## XP_017270811.1 (apolipoprotein Eb-like) in Kryptolebias marmoratus

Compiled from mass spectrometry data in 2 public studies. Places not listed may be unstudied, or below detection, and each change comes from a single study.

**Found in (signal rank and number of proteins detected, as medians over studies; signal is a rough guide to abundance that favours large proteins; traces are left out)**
  forebrain [no. 100 of 1200 (1 study)]
  brain [no. 96 of 810 (1 study)]
  liver [no. 120 of 800 (1 study)]
  gonad [no. 130 of 370 (1 study)]